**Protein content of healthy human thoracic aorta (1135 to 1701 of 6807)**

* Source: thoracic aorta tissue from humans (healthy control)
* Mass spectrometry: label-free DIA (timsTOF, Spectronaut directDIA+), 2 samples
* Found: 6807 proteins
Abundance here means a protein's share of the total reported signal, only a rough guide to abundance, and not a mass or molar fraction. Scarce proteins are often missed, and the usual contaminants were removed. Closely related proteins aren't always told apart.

rank,gene,abundance (ppm),found in
1135,ISYNA1,85,2/2
1136,LNPEP,85,2/2
1137,PACSIN2,85,2/2
1138,SERPINA6,85,2/2
1139,STAT3,85,2/2
1140,SRSF1,84,2/2
1141,RO60,84,2/2
1142,SLC25A12,84,2/2
1143,CPPED1,84,2/2
1144,LNPK,84,2/2
1145,HSPA4,84,2/2
1146,SCRN1,84,2/2
1147,SNX18,84,2/2
1148,ITGAX,84,2/2
1149,SPARCL1,84,2/2
1150,EZR,83,2/2
1151,IMPA1,83,2/2
1152,DCXR,83,2/2
1153,ATP6V1A,83,2/2
1154,SPCS3,83,2/2
1155,APEH,83,2/2
1156,ILVBL,83,2/2
1157,SHMT2,83,2/2
1158,TMX3,83,2/2
1159,ETHE1,83,2/2
1160,TNS2,83,2/2
1161,CD109,83,2/2
1162,TOMM70,83,2/2
1163,APOOL,83,2/2
1164,RER1,82,2/2
1165,UCHL1,82,2/2
1166,PSMD3,82,2/2
1167,GJA1,82,2/2
1168,SNRPD3,82,2/2
1169,SAMM50,82,2/2
1170,PPA2,82,2/2
1171,TMX1,82,2/2
1172,EIF3E,82,2/2
1173,LAMP2,82,2/2
1174,NOMO2,82,2/2
1175,NAGK,81,2/2
1176,MMP2,81,2/2
1177,PSMD12,81,2/2
1178,FBL,81,2/2
1179,COPG1,81,2/2
1180,GALM,81,2/2
1181,NRP1,80,2/2
1182,PYGL,80,2/2
1183,RNPEP,80,2/2
1184,ARL8A,80,2/2
1185,UTRN,80,2/2
1186,NARS1,80,2/2
1187,CTNNB1,80,2/2
1188,PRPH,80,2/2
1189,PSMC2,80,2/2
1190,SNRPD1,80,2/2
1191,AHCYL1,79,2/2
1192,GSR,79,2/2
1193,SPARC,79,2/2
1194,ENDOD1,79,2/2
1195,SEC62,79,2/2
1196,SPTA1,79,1/2
1197,HNRNPUL2,79,2/2
1198,AZU1,79,2/2
1199,ECHDC1,79,2/2
1200,GLG1,79,2/2
1201,PARP1,79,2/2
1202,UVRAG,79,2/2
1203,RAB35,79,2/2
1204,PDLIM4,78,2/2
1205,RAP2B,78,2/2
1206,GPD2,78,2/2
1207,USP5,78,2/2
1208,CTNNA1,78,2/2
1209,H2AC4,78,2/2
1210,DARS1,78,2/2
1211,APPL1,78,2/2
1212,RPS24,78,2/2
1213,LRRC59,78,2/2
1214,BST2,78,2/2
1215,NCLN,78,2/2
1216,CHMP2A,77,2/2
1217,ME1,77,2/2
1218,FUNDC2,77,2/2
1219,OLA1,77,2/2
1220,PCCA,77,2/2
1221,BCKDHB,77,2/2
1222,USP14,76,2/2
1223,MXRA5,76,2/2
1224,ABCA8,76,2/2
1225,TOR1AIP1,76,2/2
1226,ACSF2,76,2/2
1227,SLC25A10,76,2/2
1228,NDUFS4,76,2/2
1229,CCN5,76,2/2
1230,OPA1,76,2/2
1231,TYMP,75,2/2
1232,NAP1L4,75,2/2
1233,CDIPT,75,2/2
1234,PGRMC1,75,2/2
1235,RPL38,75,2/2
1236,NDUFS3,75,2/2
1237,CD209,75,2/2
1238,SLC11A2,75,2/2
1239,UQCRFS1,75,2/2
1240,PDCD6,75,2/2
1241,MOGS,75,2/2
1242,ITPR1,75,2/2
1243,STX7,75,2/2
1244,ISOC1,75,2/2
1245,PML,75,2/2
1246,NAPRT,74,2/2
1247,SET,74,2/2
1248,PSMC5,74,2/2
1249,CPT1A,74,2/2
1250,SEPTIN10,74,2/2
1251,SLFN5,74,2/2
1252,EEF1D,74,2/2
1253,IVD,74,2/2
1254,FGF7,74,2/2
1255,SPCS2,74,2/2
1256,FKBP9,74,2/2
1257,PRAF2,74,2/2
1258,IGLV4-69,74,2/2
1259,YWHAQ,74,2/2
1260,PLD3,74,2/2
1261,APOO,74,2/2
1262,AKR1C3,74,2/2
1263,SUSD5,73,2/2
1264,GHITM,73,2/2
1265,EIF4A2,73,2/2
1266,ANP32B,73,2/2
1267,NIT2,73,2/2
1268,CZIB,73,2/2
1269,ITGB2,73,2/2
1270,RPL19,73,2/2
1271,AK2,73,2/2
1272,DBT,72,2/2
1273,GPD1L,72,2/2
1274,PCDH7,72,2/2
1275,SSR4,72,2/2
1276,HMCN1,72,2/2
1277,SH3GL1,72,2/2
1278,UQCRQ,72,2/2
1279,MESD,72,2/2
1280,TRIM28,72,2/2
1281,PSMB5,72,2/2
1282,PPP1R12B,72,2/2
1283,TBCB,72,2/2
1284,RUVBL2,72,2/2
1285,HSPA12B,72,2/2
1286,NQO1,72,2/2
1287,SNX1,72,2/2
1288,DNM2,71,2/2
1289,ILF2,71,2/2
1290,LSS,71,2/2
1291,KHSRP,71,2/2
1292,DDX17,71,2/2
1293,GIMAP1-GIMAP5,71,2/2
1294,PITPNA,71,2/2
1295,ENTPD1,71,2/2
1296,RPS15,71,2/2
1297,SRP14,71,2/2
1298,MATR3,71,2/2
1299,COTL1,71,2/2
1300,GLO1,71,2/2
1301,PBXIP1,70,2/2
1302,H2AX,70,2/2
1303,COL28A1,70,2/2
1304,PTPN11,70,2/2
1305,SYNM,70,2/2
1306,NIT1,70,2/2
1307,OPA3,70,2/2
1308,ADH4,70,2/2
1309,ACADSB,70,2/2
1310,EIF3I,70,2/2
1311,RAC2,70,2/2
1312,TNPO1,70,2/2
1313,PDGFRB,69,2/2
1314,TARS1,69,2/2
1315,CNOT3,69,2/2
1316,PRKDC,69,2/2
1317,HM13,69,2/2
1318,NFIX,69,2/2
1319,ITGA11,69,2/2
1320,FKBP3,69,2/2
1321,IGHA2,69,2/2
1322,GNPDA1,69,2/2
1323,GMPPB,69,2/2
1324,CNBP,69,2/2
1325,CPM,69,2/2
1326,EHD3,69,2/2
1327,PON2,69,2/2
1328,GNA13,69,2/2
1329,RPS28,69,2/2
1330,MICOS13,68,2/2
1331,HSPA12A,68,2/2
1332,BUB3,68,2/2
1333,MYL10,68,2/2
1334,PITPNB,68,2/2
1335,ACSS2,68,2/2
1336,POGLUT3,68,2/2
1337,SERPINE2,67,2/2
1338,BCAP29,67,2/2
1339,IGHV3-64D,67,2/2
1340,DPP7,67,2/2
1341,IFITM1,67,2/2
1342,HEXB,67,2/2
1343,MECP2,67,2/2
1344,PRPF19,67,2/2
1345,PLIN3,67,2/2
1346,ALPL,67,2/2
1347,ANPEP,66,2/2
1348,TMEM14C,66,2/2
1349,DYNLT3,66,2/2
1350,LETM1,66,2/2
1351,CXCL12,66,2/2
1352,RARRES2,66,2/2
1353,CPXM2,66,2/2
1354,TIMP1,66,2/2
1355,SPON1,66,2/2
1356,PSMD13,66,2/2
1357,SNRNP70,66,2/2
1358,SARS1,66,2/2
1359,TPD52L2,66,2/2
1360,PSMD5,66,2/2
1361,WFS1,66,2/2
1362,PLSCR1,65,2/2
1363,FN3KRP,65,2/2
1364,RAD23B,65,2/2
1365,ROCK2,65,2/2
1366,LAMA3,65,2/2
1367,CBX3,65,2/2
1368,RAC3,65,2/2
1369,LMF1,65,2/2
1370,CD5L,65,2/2
1371,ARPC3,65,2/2
1372,TRAP1,65,2/2
1373,ARCN1,65,2/2
1374,PDXK,65,2/2
1375,PLSCR4,64,2/2
1376,HMGB2,64,2/2
1377,DNPEP,64,2/2
1378,UGDH,64,2/2
1379,PSMB8,64,2/2
1380,CBR3,64,2/2
1381,DDT,64,2/2
1382,STT3B,64,2/2
1383,LBR,64,2/2
1384,SNX2,64,2/2
1385,KIF5C,64,2/2
1386,TMEM120A,64,2/2
1387,RALY,64,2/2
1388,CPQ,64,2/2
1389,COL5A2,63,2/2
1390,PSMB4,63,2/2
1391,EPRS1,63,2/2
1392,AP1B1,63,2/2
1393,EBP,63,2/2
1394,IGF2R,63,2/2
1395,RDH14,63,2/2
1396,HEBP2,63,2/2
1397,CRKL,63,2/2
1398,TMBIM1,63,2/2
1399,CFHR2,63,2/2
1400,SNX6,63,2/2
1401,CD93,62,2/2
1402,IGHV5-10-1,62,2/2
1403,DHCR7,62,2/2
1404,CTHRC1,62,2/2
1405,BCKDHA,62,2/2
1406,CTNND1,62,2/2
1407,SCUBE3,62,2/2
1408,NDUFA12,62,2/2
1409,CD74,62,2/2
1410,PTBP1,62,2/2
1411,ADD2,62,1/2
1412,CHMP3,62,2/2
1413,LTC4S,62,2/2
1414,HSPB8,62,2/2
1415,HNRNPH3,62,2/2
1416,GET3,61,2/2
1417,RHOB,61,2/2
1418,PSMD11,61,2/2
1419,TSPAN3,61,2/2
1420,HARS1,61,2/2
1421,UFD1,61,2/2
1422,ECM1,61,2/2
1423,AIMP1,61,2/2
1424,CNTFR,61,1/2
1425,FLII,61,2/2
1426,CISD2,61,2/2
1427,GSS,60,2/2
1428,SH3BGRL3,60,2/2
1429,HYOU1,60,2/2
1430,AARS1,60,2/2
1431,EIF3F,60,2/2
1432,DYNC1LI2,60,2/2
1433,IDH3B,60,2/2
1434,EEF1B2,60,2/2
1435,RRBP1,60,2/2
1436,C4BPB,60,2/2
1437,NCSTN,60,2/2
1438,ERAP1,60,2/2
1439,SLC25A6,60,2/2
1440,KARS1,60,2/2
1441,PCOLCE2,60,2/2
1442,RAB8B,60,2/2
1443,ARPC1A,59,2/2
1444,GOT1,59,2/2
1445,ALDH16A1,59,2/2
1446,EIF3H,59,2/2
1447,PICALM,59,2/2
1448,GPC6,59,2/2
1449,FCGRT,59,2/2
1450,CISD1,59,2/2
1451,IGLV3-25,59,2/2
1452,ACAD9,59,2/2
1453,ECI1,59,2/2
1454,DNAJB11,58,2/2
1455,A0A0G2JRQ6,58,2/2
1456,THSD4,58,2/2
1457,RPL36AL,58,2/2
1458,HNRNPAB,58,2/2
1459,GLS,58,2/2
1460,LYNX1,58,2/2
1461,SACM1L,58,2/2
1462,EIF4E,58,2/2
1463,DUT,58,2/2
1464,NDRG2,58,2/2
1465,GCDH,58,2/2
1466,ME2,58,2/2
1467,MPDU1,58,2/2
1468,FERMT3,57,2/2
1469,HLA-DPA1,57,2/2
1470,PTMS,57,2/2
1471,SPR,57,2/2
1472,HAGH,57,2/2
1473,DAPK3,57,2/2
1474,PPOX,57,2/2
1475,VAMP5,57,2/2
1476,AP3B1,57,2/2
1477,PDLIM2,57,2/2
1478,RAB34,57,2/2
1479,NACA,57,2/2
1480,HPRT1,57,2/2
1481,SSB,57,2/2
1482,UBE2L3,57,2/2
1483,COPB1,57,2/2
1484,SAG,57,2/2
1485,UFL1,57,2/2
1486,GSPT1,57,2/2
1487,MNDA,57,2/2
1488,HSPA1L,57,2/2
1489,IST1,56,2/2
1490,GPC1,56,2/2
1491,EPDR1,56,2/2
1492,BZW1,56,2/2
1493,ANTXR1,56,2/2
1494,PLP1,56,2/2
1495,PRPS1,56,2/2
1496,NSF,56,2/2
1497,RAB12,56,2/2
1498,PXDN,56,2/2
1499,ATP6V1B2,55,2/2
1500,MAT2A,55,2/2
1501,ACP1,55,2/2
1502,RANBP1,55,2/2
1503,NIBAN2,55,2/2
1504,CORO1A,55,2/2
1505,SORT1,55,2/2
1506,IGLV8-61,55,2/2
1507,RFTN1,55,2/2
1508,PLPBP,55,2/2
1509,CFHR5,55,2/2
1510,COLGALT1,55,2/2
1511,AKR1C2,55,2/2
1512,TXNL1,55,2/2
1513,UNC45A,55,2/2
1514,PRR12,54,2/2
1515,ATL2,54,2/2
1516,PRPH2,54,2/2
1517,FILIP1L,54,2/2
1518,MAP2K1,54,2/2
1519,CCN2,54,2/2
1520,MCCC2,54,2/2
1521,SIGMAR1,54,2/2
1522,RBBP4,54,2/2
1523,FN3K,54,2/2
1524,MYO1B,54,2/2
1525,TFRC,54,2/2
1526,DBN1,54,2/2
1527,HSD17B11,54,2/2
1528,DNAJA1,54,2/2
1529,AFG3L2,53,2/2
1530,EIF3L,53,2/2
1531,TWF1,53,2/2
1532,RAI14,53,2/2
1533,GLUL,53,2/2
1534,RDH5,53,1/2
1535,SNRPF,53,2/2
1536,NRM,53,2/2
1537,CCDC47,53,2/2
1538,C11orf54,53,2/2
1539,JCHAIN,53,2/2
1540,PSMC6,53,2/2
1541,TMEM245,53,2/2
1542,UBE2M,53,2/2
1543,GSTM1,53,2/2
1544,HNRNPF,53,2/2
1545,FGF2,53,2/2
1546,CPT2,53,2/2
1547,NDUFA13,53,2/2
1548,APRT,53,2/2
1549,PNP,52,2/2
1550,YARS1,52,2/2
1551,CMAS,52,2/2
1552,STXBP3,52,2/2
1553,EWSR1,52,2/2
1554,CYRIB,52,2/2
1555,WDR82,52,2/2
1556,DHX15,52,2/2
1557,NDUFC2,52,2/2
1558,DPM1,52,2/2
1559,RPL13A,52,2/2
1560,VAMP2,52,2/2
1561,IGLV2-11,52,2/2
1562,CES2,52,2/2
1563,UBE2V2,52,2/2
1564,CRK,52,2/2
1565,PON1,52,2/2
1566,HACD3,52,2/2
1567,SERPINB9,52,2/2
1568,A0A0J9YY99,52,2/2
1569,DYNC1LI1,52,2/2
1570,SUB1,52,2/2
1571,PSMC1,51,2/2
1572,NIPSNAP1,51,2/2
1573,ACOT13,51,2/2
1574,HDGF,51,2/2
1575,NUDC,51,2/2
1576,ACAD8,51,2/2
1577,EML1,51,2/2
1578,NAGA,51,2/2
1579,GRB2,51,2/2
1580,EMC1,51,2/2
1581,THEM6,51,2/2
1582,FXYD1,50,2/2
1583,CARS1,50,2/2
1584,SLIRP,50,2/2
1585,CEPT1,50,2/2
1586,CMTM3,50,2/2
1587,SRM,50,2/2
1588,PAICS,50,2/2
1589,SOST,50,1/2
1590,LHPP,50,2/2
1591,SLC27A3,50,2/2
1592,EIF4A3,50,2/2
1593,EIF3B,50,2/2
1594,HLA-DQB1,50,2/2
1595,NDUFB3,50,2/2
1596,PSMB7,50,2/2
1597,LMF2,50,2/2
1598,AGO1,50,2/2
1599,HSPH1,49,2/2
1600,SDF2L1,49,2/2
1601,IGHV4-4,49,2/2
1602,GNG12,49,2/2
1603,DCTN4,49,2/2
1604,PSMC3,49,2/2
1605,SUMF2,49,2/2
1606,S100A10,49,2/2
1607,VARS1,49,2/2
1608,ELAVL1,49,2/2
1609,ACTG2,49,2/2
1610,USP9X,49,2/2
1611,HABP2,49,2/2
1612,TOMM40,49,2/2
1613,FAHD1,49,2/2
1614,ACACB,49,2/2
1615,SERPINA5,49,2/2
1616,IGHV6-1,48,2/2
1617,ICAM1,48,2/2
1618,FKBP10,48,2/2
1619,GSTT1,48,2/2
1620,CST3,48,2/2
1621,LONP1,48,2/2
1622,AUH,48,2/2
1623,MRAS,48,2/2
1624,PSMA5,48,2/2
1625,SMC3,48,2/2
1626,KLC1,48,2/2
1627,NAP1L1,48,2/2
1628,AGK,48,2/2
1629,NSFL1C,48,2/2
1630,RPL32,48,2/2
1631,H3C15,48,2/2
1632,MPRIP,48,2/2
1633,NAMPT,48,2/2
1634,BASP1,48,2/2
1635,SNX3,48,2/2
1636,TSPAN9,48,2/2
1637,AGL,48,2/2
1638,EIF4G1,48,2/2
1639,HGS,47,2/2
1640,PSMD6,47,2/2
1641,GMPR2,47,2/2
1642,SSR3,47,2/2
1643,GNS,47,2/2
1644,WDFY1,47,2/2
1645,CYBB,47,2/2
1646,MACROD1,47,2/2
1647,CRYL1,47,2/2
1648,ARF6,47,2/2
1649,HLA-DQA1,47,2/2
1650,IER3IP1,47,2/2
1651,PCNA,47,2/2
1652,KLKB1,47,2/2
1653,EIF2S2,47,2/2
1654,ARL6IP1,47,2/2
1655,LYPLA1,47,2/2
1656,SNRNP200,47,2/2
1657,DDX3X,47,2/2
1658,JAM3,47,2/2
1659,IGLV1-51,47,2/2
1660,DDX19A,46,2/2
1661,RAB8A,46,2/2
1662,STAT1,46,2/2
1663,IDH3G,46,2/2
1664,STXBP1,46,2/2
1665,STIM1,46,2/2
1666,SYNJ2BP,46,2/2
1667,BPNT1,46,2/2
1668,TSN,46,2/2
1669,IGHV3-49,46,2/2
1670,CTSF,46,2/2
1671,ISOC2,46,2/2
1672,TACC2,46,2/2
1673,SORD,46,2/2
1674,FAM120A,46,2/2
1675,CPNE1,46,2/2
1676,LPCAT2,46,2/2
1677,HAAO,46,2/2
1678,PRKAA1,46,2/2
1679,QSOX1,46,2/2
1680,NUMA1,46,2/2
1681,STING1,46,2/2
1682,MANF,46,2/2
1683,TMOD1,46,2/2
1684,SEL1L,46,2/2
1685,RGN,46,2/2
1686,F12,45,2/2
1687,PGLYRP2,45,2/2
1688,SEC24C,45,2/2
1689,GPS1,45,2/2
1690,SAA2-SAA4,45,2/2
1691,ITGAM,45,2/2
1692,RAB1B,45,2/2
1693,ANK2,45,2/2
1694,CCN3,45,2/2
1695,PITRM1,45,2/2
1696,HDAC2,45,2/2
1697,ACYP2,45,2/2
1698,RPA1,45,2/2
1699,TUBB4A,45,2/2
1700,TBRG4,44,2/2
1701,ETF1,44,2/2